F4F15.340 AT3g52230/F4F15_340 in Arabidopsis thaliana [Q9SUY2]

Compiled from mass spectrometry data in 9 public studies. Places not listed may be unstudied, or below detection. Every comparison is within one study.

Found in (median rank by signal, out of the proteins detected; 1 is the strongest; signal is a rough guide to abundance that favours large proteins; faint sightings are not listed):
• seed | no. 740 of 7800 (1 study)
• mature pollen | no. 560 of 3700 (1 study)
• seedling | no. 1600 of 3200 (4 studies, 960 to 1700)
• whole plant | no. 3400 of 10000 (1 study)

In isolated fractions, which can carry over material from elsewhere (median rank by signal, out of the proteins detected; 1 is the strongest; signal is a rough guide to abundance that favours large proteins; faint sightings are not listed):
• seed, polysomes | no. 580 of 5300 (1 study)
• seed, monosomes | no. 1500 of 6300 (1 study)

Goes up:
• rosette leaves of hydroponically grown Arabidopsis thaliana Col-0 plants | iron deficiency vs control | 2.5× (n=4)
• rosette leaves of hydroponically grown Arabidopsis thaliana Col-0 plants | simultaneous copper and iron deficiency vs control | 2.1× (n=4)
• seeds of Arabidopsis thaliana accession Cvi-0 vs seeds of Arabidopsis thaliana accession Col-0 | Cvi-0 vs Col-0, imbibed seeds, monosomal fraction | 3.6× (n=3)